Danio rerio kras small monomeric GTPase

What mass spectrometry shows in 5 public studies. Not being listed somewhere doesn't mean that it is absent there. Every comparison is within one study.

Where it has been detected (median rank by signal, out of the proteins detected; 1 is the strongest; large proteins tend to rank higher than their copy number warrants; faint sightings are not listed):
* eye [#1000 of 2700 (1 study)]
* endothelial cells [#1100 of 2000 (1 study)]
* larval trunk [#3200 of 5700 (1 study)]

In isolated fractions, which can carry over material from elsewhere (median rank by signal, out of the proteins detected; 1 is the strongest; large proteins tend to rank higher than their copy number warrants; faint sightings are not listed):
* lens, nucleus [#330 of 1500 (1 study)]

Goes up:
* zebrafish PAC2 embryonic cell line cultured cells; day 28 (late stationary phase) vs day 4 (early exponential phase): 1.8x (n=3)

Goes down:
* zebrafish PAC2 embryonic cell line cultured cells; day 14 (stationary phase) vs day 8 (exponential phase): 1.9x (n=4)